**SEC11A, Signal peptidase complex catalytic subunit SEC11A in Homo sapiens (entries 1 to 234 of 938)**

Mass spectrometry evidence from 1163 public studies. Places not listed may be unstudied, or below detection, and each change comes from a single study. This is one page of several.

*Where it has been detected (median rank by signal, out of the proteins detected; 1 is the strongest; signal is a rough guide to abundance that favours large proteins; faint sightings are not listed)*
- OV231 cells  no. 230 of 7200 (1 study)
- PEO1 cells  no. 230 of 6300 (1 study)
- articular chondrocytes  no. 280 of 7200 (1 study)
- pelvis  no. 380 of 5400 (1 study)
- exocrine pancreas  no. 400 of 5800 (2 studies, 370 to 420)
- gastric tumor tissue immune cells  no. 220 of 1600 (1 study)
- HMy2.C1R cells  no. 490 of 7700 (1 study)
- CD8+ CAR-T cells  no. 480 of 6400 (1 study)
- induced hepatocytes  no. 480 of 5900 (1 study)
- EGI-1 cells  no. 480 of 5800 (1 study)
- HCT-15 cells  no. 460 of 5400 (1 study)
- gingival fibroblasts (Homo sapiens with Human alphaherpesvirus 1)  no. 470 of 5200 (1 study)
- H441 cells  no. 580 of 7600 (3 studies, 500 to 1100)
- vertebra bone marrow  no. 490 of 5400 (1 study)
- fibroblasts  no. 550 of 6800 (5 studies, 370 to 3900)
- prostate cancer organoids  no. 570 of 7100 (1 study)
- A2780 cells  no. 590 of 7300 (3 studies, 590 to 2000)
- cardiac endothelial cells  no. 640 of 8400 (1 study)
- kidney endothelial cells  no. 640 of 8500 (1 study)
- blood outgrowth endothelial cells  no. 640 of 8300 (1 study)
- skin tumor  no. 570 of 6500 (1 study)
- brain endothelial cells  no. 660 of 8500 (1 study)
- liver endothelial cells  no. 670 of 8400 (1 study)
- lung endothelial cells  no. 710 of 8500 (1 study)
- MAST109 cells  no. 720 of 8700 (1 study)
- Mast97 cells  no. 740 of 8700 (1 study)
- bone marrow plasma cells  no. 510 of 3900 (1 study)
- BEAS-2B cells  no. 590 of 5100 (2 studies, 440 to 750)
- limbal epithelial stem cells  no. 530 of 4100 (1 study)
- hepatocyte-like cells  no. 480 of 3300 (1 study)
- HEK293A cells  no. 560 of 4400 (1 study)
- endothelial colony forming cells  no. 790 of 8300 (1 study)
- gastric tumor tissue  no. 330 of 1500 (1 study)
- iPSC-derived cardiomyocyte differentiation culture  no. 580 of 4400 (1 study)
- OV81.2 cells  no. 740 of 7200 (1 study)
- Flp-In T-REx 293 cells  no. 820 of 8300 (1 study)
- rectal cancer  no. 570 of 4000 (1 study)
- cancer-associated fibroblasts  no. 740 of 6700 (2 studies, 700 to 790)
- hepatic stellate cells  no. 730 of 6400 (1 study)
- amniotic fluid cells  no. 480 of 2700 (1 study)
- bone marrow  no. 570 of 3800 (2 studies, 530 to 620)
- temporal artery  no. 600 of 4200 (1 study)
- N/TERT-1 keratinocytes  no. 770 of 6900 (1 study)
- CaOV3 cells  no. 660 of 5000 (1 study)
- skull  no. 610 of 4200 (2 studies, 510 to 710)
- KCNR cells  no. 890 of 8700 (1 study)
- BT40 cells  no. 650 of 4600 (1 study)
- pelvis bone marrow  no. 710 of 5500 (1 study)
- embryo  no. 330 of 1200 (1 study)
- KURAMOCHI cells  no. 690 of 5100 (1 study)
- cultured cancer cells  no. 890 of 8300 (1 study)
- SU.86.86 cells  no. 870 of 7900 (1 study)
- vertebra  no. 740 of 5700 (1 study)
- iPSC-derived cardioids  no. 660 of 4600 (1 study)
- prostate cancer cells  no. 900 of 8400 (2 studies, 850 to 940)
- iPSC-derived endothelial cells  no. 810 of 6700 (1 study)
- CD4+ CAR-T cells  no. 700 of 5100 (1 study)
- hTERT RPE-1 cells  no. 840 of 7100 (3 studies, 800 to 2800)
- EA.hy926 cells  no. 880 of 7900 (2 studies, 450 to 1300)
- macrophages  no. 600 of 3600 (2 studies, 200 to 990)
- monocyte-derived macrophages  no. 700 of 5000 (8 studies, middle half 660 to 880)
- BxPC-3 cells  no. 580 of 3300 (3 studies, 570 to 1500)
- cultured adipocytes  no. 770 of 6000 (1 study)
- 3D bone model  no. 580 of 3300 (1 study)
- skull bone marrow  no. 670 of 4300 (1 study)
- leukemic stem/progenitor cells  no. 900 of 7800 (1 study)
- HEL cells  no. 760 of 5500 (1 study)
- sperm  no. 650 of 4000 (7 studies, 240 to 1400)
- placenta barrier model  no. 860 of 7000 (1 study)
- ChiPS4 cells  no. 640 of 3900 (1 study)
- pheochromocytoma cells  no. 620 of 3600 (1 study)
- DU145 cells  no. 820 of 6200 (2 studies, 800 to 840)
- gastric tumor stroma  no. 410 of 1500 (1 study)
- OVCAR-3 cells  no. 900 of 7300 (3 studies, 330 to 1200)
- HEK293T cells (Homo sapiens with Severe acute respiratory syndrome coronavirus 2)  no. 780 of 5200 (1 study)
- dermal fibroblasts  no. 820 of 5700 (8 studies, middle half 540 to 1600)
- cardiac microtissue  no. 630 of 3300 (1 study)
- astrocytes (Homo sapiens with Severe acute respiratory syndrome coronavirus 2)  no. 820 of 5600 (1 study)
- AC16 cells  no. 880 of 6500 (2 studies, 700 to 1100)
- bile duct  no. 750 of 4600 (1 study)
- patient-derived tumoroids  no. 900 of 6600 (1 study)
- SW480 cells  no. 930 of 6900 (7 studies, 790 to 3500)
- RD cells  no. 980 of 7700 (2 studies, 970 to 990)
- IMR-90 cells  no. 970 of 7500 (1 study)
- teratoma  no. 660 of 3400 (1 study)
- liver metastasis  no. 940 of 7000 (1 study)
- QBI-293 cells  no. 940 of 7000 (1 study)
- AML blasts  no. 860 of 5800 (2 studies, 500 to 1200)
- ventricular zone  no. 580 of 2600 (1 study)
- iPSC-derived cardiac cells  no. 940 of 6800 (1 study)
- NIH:OVCAR-3 cells  no. 800 of 4900 (1 study)
- brain microvascular endothelial cells  no. 790 of 4900 (5 studies, 730 to 1100)
- jejunal enteroids  no. 930 of 6700 (1 study)
- RH36 cells  no. 750 of 4300 (1 study)
- occipital artery  no. 740 of 4200 (1 study)
- astrocytes (Homo sapiens with Human immunodeficiency virus 1 with Severe acute respiratory syndrome coronavirus 2)  no. 860 of 5600 (1 study)
- AML cells  no. 890 of 6000 (3 studies, 790 to 1600)
- TT cells  no. 1000 of 8100 (1 study)
- proximal tubular epithelial cells  no. 930 of 6400 (1 study)
- stratum corneum  no. 690 of 3500 (1 study)
- pancreatic islets  no. 800 of 4700 (3 studies, 670 to 2500)
- IGROV1 cells  no. 850 of 5200 (1 study)
- LGG275 astrocytoma cells  no. 860 of 5300 (1 study)
- Calu-3 cells  no. 1000 of 7400 (2 studies, 700 to 1400)
- differentiated neurons  no. 680 of 3200 (1 study)
- pericytes  no. 960 of 6500 (1 study)
- monocytes (Homo sapiens with Zika virus)  no. 650 of 2800 (1 study)
- HSMM-C3 cells  no. 780 of 4100 (1 study)
- carotid atherosclerotic plaque  no. 810 of 4400 (1 study)
- skin organoid epidermis  no. 1000 of 7100 (1 study)
- blood neutrophils  no. 760 of 3800 (9 studies, middle half 480 to 1000)
- AGS cells  no. 890 of 5300 (3 studies, 860 to 1200)
- LS1034 cells  no. 1100 of 7900 (1 study)
- KM12SM cells  no. 1000 of 6700 (1 study)
- MV4-11 cells  no. 1000 of 6700 (5 studies, 660 to 2700)
- sputum  no. 630 of 2600 (1 study)
- neutrophils  no. 700 of 3200 (3 studies, 540 to 1300)
- SW620 cells  no. 1000 of 6700 (4 studies, 780 to 1100)
- iPSC-derived microglia  no. 1000 of 6500 (3 studies, 500 to 2300)
- cytotrophoblast progenitor cells  no. 680 of 2900 (1 study)
- KM12C cells  no. 1000 of 6800 (1 study)
- SF188 cells  no. 660 of 2800 (1 study)
- hepatic progenitor cells  no. 740 of 3400 (1 study)
- SK-MEL-239 cells  no. 870 of 4700 (1 study)
- neural progenitor cells  no. 1100 of 7300 (3 studies, 950 to 2800)
- cortical plate  no. 660 of 2600 (1 study)
- iPSC-derived dopaminergic neurons  no. 1200 of 8800 (1 study)
- ES-2 cells  no. 900 of 4800 (1 study)
- hCMEC/D3 cells  no. 970 of 5500 (2 studies, 850 to 1100)
- MKN45 cells  no. 650 of 2400 (1 study)
- NCI-H23 cells  no. 980 of 5400 (2 studies, 580 to 1400)
- mobilized peripheral blood CD34+ cells  no. 1200 of 8300 (1 study)
- MDA-MB-415 cells  no. 840 of 4000 (1 study)
- trophectoderm-like cells  no. 1200 of 8600 (1 study)
- primary hepatocytes  no. 940 of 4900 (3 studies, 910 to 1600)
- esophagus  no. 1000 of 5800 (3 studies, 610 to 2400)
- HFF-1 cells  no. 920 of 4700 (4 studies, 500 to 1600)
- iPSC-derived neurons  no. 1100 of 6900 (5 studies, 610 to 1900)
- astrocytes  no. 860 of 4000 (3 studies, 630 to 1500)
- JHOC-5 cells  no. 1100 of 6900 (2 studies, 760 to 1500)
- hESC-derived organoids  no. 1200 of 7200 (1 study)
- liver sinusoidal endothelial cells  no. 1100 of 6800 (1 study)
- MEG-01 cells  no. 1200 of 7300 (2 studies, 800 to 1500)
- OVSAHO cells  no. 980 of 5000 (1 study)
- epidermis  no. 660 of 2300 (3 studies, 580 to 1200)
- intestinal organoid monolayers (Homo sapiens with microbial community)  no. 1100 of 6300 (1 study)
- maternal-fetal contact region  no. 490 of 1200 (1 study)
- low-density neutrophils  no. 800 of 3200 (1 study)
- SaOS-2 cells  no. 1100 of 5400 (2 studies, 1000 to 1100)
- valve interstitial cells  no. 1200 of 7600 (1 study)
- left ventricle myocardium  no. 760 of 2800 (1 study)
- SK-N-BE(2)-C cells  no. 990 of 4700 (1 study)
- induced pluripotent stem cells  no. 1300 of 7700 (15 studies, middle half 680 to 1600)
- blood  no. 840 of 3400 (1 study)
- pluripotent stem cells  no. 1100 of 5600 (1 study)
- HUVEC  no. 1200 of 6500 (5 studies, 680 to 2400)
- CuFi-5 cells  no. 880 of 3700 (1 study)
- KYSE-270 cells  no. 1300 of 8300 (1 study)
- A431 cells  no. 1200 of 6200 (4 studies, 710 to 1600)
- iPSC-derived astrocytes  no. 1200 of 6800 (4 studies, 330 to 2800)
- intermediate monocytes  no. 950 of 4100 (1 study)
- iPSC-derived cardiomyocytes  no. 1200 of 6000 (7 studies, 620 to 1800)
- olfactory mucosa  no. 860 of 3300 (1 study)
- HFF-1 cells (Homo sapiens with Human betaherpesvirus 5)  no. 1100 of 5100 (1 study)
- K562 cells  no. 1200 of 6500 (16 studies, middle half 930 to 2100)
- iPSC-derived midbrain dopaminergic neurons  no. 1200 of 6800 (2 studies, 950 to 1500)
- NUGC-4 cells  no. 720 of 2300 (1 study)
- SK-MEL-147 cells  no. 1300 of 8000 (1 study)
- glioma stem cells  no. 1300 of 7000 (3 studies, 1200 to 2500)
- aortic endothelial cells  no. 1200 of 6100 (2 studies, 740 to 1600)
- placental villi  no. 870 of 3200 (1 study)
- telencephalic organoids  no. 1200 of 5900 (1 study)
- cardiac fibroblasts  no. 870 of 3200 (2 studies, 530 to 1200)
- RERF-LC-KJ cells  no. 880 of 3300 (1 study)
- iPSC-derived astrocytes (Homo sapiens with JC polyomavirus)  no. 1300 of 7600 (1 study)
- LN-229 cells  no. 690 of 2000 (2 studies, 280 to 1100)
- jejunal enterocytes  no. 1200 of 6200 (1 study)
- NCI-H1975 cells  no. 1400 of 7900 (1 study)
- QH cells  no. 930 of 3500 (1 study)
- nasal epithelium ALI culture (Homo sapiens with Severe acute respiratory syndrome coronavirus 2)  no. 1000 of 4300 (1 study)
- T24 cells  no. 1200 of 5700 (3 studies, 1100 to 3100)
- bronchoalveolar lavage fluid  no. 1100 of 4600 (1 study)
- pancreatic tumor  no. 1400 of 7600 (3 studies, 930 to 1800)
- craniopharyngioma  no. 950 of 3600 (1 study)
- Merkel cell carcinoma xenograft tumor (Homo sapiens with Mus musculus)  no. 1600 of 11000 (1 study)
- meninges  no. 890 of 3100 (1 study)
- H460 cells  no. 1100 of 4800 (2 studies, 540 to 1700)
- sonicate fluid  no. 840 of 2700 (1 study)
- umbilical vein endothelial cells  no. 1200 of 5600 (4 studies, 740 to 1800)
- NCI-H292 cells  no. 730 of 2000 (1 study)
- transplanted colon organoids  no. 1100 of 4700 (1 study)
- diffuse intrinsic pontine glioma cells  no. 830 of 2600 (1 study)
- peripheral blood leukemia cells  no. 1200 of 5600 (3 studies, 1000 to 1300)
- Calu-3 cells (Homo sapiens with Severe acute respiratory syndrome coronavirus 2)  no. 1400 of 7400 (4 studies, 750 to 2700)
- LUHMES cells  no. 1100 of 4700 (2 studies, 1000 to 1200)
- gingival epithelial cells  no. 550 of 1100 (1 study)
- mature scar  no. 620 of 1400 (1 study)
- adipocytes  no. 1000 of 3700 (2 studies, 680 to 1300)
- neural stem cells  no. 1500 of 8400 (2 studies, 550 to 2500)
- HT-29 cells  no. 1400 of 7100 (6 studies, 110 to 2500)
- liver spheroids  no. 1300 of 5900 (1 study)
- skin fibroblasts  no. 1000 of 4000 (6 studies, 400 to 2500)
- MelJuSo cells  no. 1200 of 5000 (2 studies, 790 to 1600)
- chronic lymphocytic leukemia cells  no. 1000 of 3600 (2 studies, 750 to 1300)
- peripheral blood AML blasts  no. 1200 of 5500 (1 study)
- liver  no. 1200 of 4800 (18 studies, middle half 870 to 1500)
- HT-1080 cells  no. 1200 of 5000 (5 studies, 1100 to 1300)
- bone marrow mesenchymal stromal cells  no. 1200 of 4800 (2 studies, 350 to 2000)
- MCF10A cells  no. 1300 of 6300 (7 studies, 1000 to 3600)
- duodenum  no. 650 of 1500 (1 study)
- SW1463 cells  no. 1600 of 8600 (1 study)
- AMO-1 cells  no. 1200 of 5300 (1 study)
- jejunal mucosa  no. 1400 of 6400 (1 study)
- nasal epithelium ALI culture  no. 1100 of 4300 (1 study)
- Huh7 cells  no. 1400 of 7200 (11 studies, middle half 880 to 2100)
- SH-SY5Y cells  no. 1500 of 7500 (12 studies, middle half 800 to 2000)
- A375R cells  no. 1300 of 5600 (1 study)
- iPSC-derived myoblasts  no. 1300 of 5700 (1 study)
- THP-1 macrophages  no. 1200 of 4800 (8 studies, middle half 1100 to 1900)
- lung adenocarcinoma cells  no. 1500 of 7100 (2 studies, 750 to 2200)
- Capan-2 cells  no. 1100 of 3700 (2 studies, 800 to 1300)
- HFF cells infected with parasites (Toxoplasma gondii with Homo sapiens)  no. 1100 of 4000 (1 study)
- mitral valve  no. 950 of 3000 (1 study)
- LPS141 cells  no. 1400 of 6600 (1 study)
- gastric cancer cell lines  no. 1500 of 7500 (1 study)
- hepatocytes  no. 1100 of 3800 (6 studies, 630 to 1400)
- pancreatic cancer cells  no. 1400 of 6300 (3 studies, 1100 to 2700)
- HAP1 cells  no. 1500 of 7100 (11 studies, middle half 770 to 1700)
- colorectal adenoma  no. 1300 of 5200 (2 studies, 920 to 1600)
- trophoblast stem cells  no. 1300 of 5200 (2 studies, 660 to 1900)
- SW480 and SW620 cells  no. 1100 of 3700 (1 study)
- HPNE cells  no. 1200 of 4900 (1 study)
- iPSC-derived podocytes  no. 1000 of 3400 (1 study)
- breast  no. 1400 of 5900 (3 studies, 840 to 2400)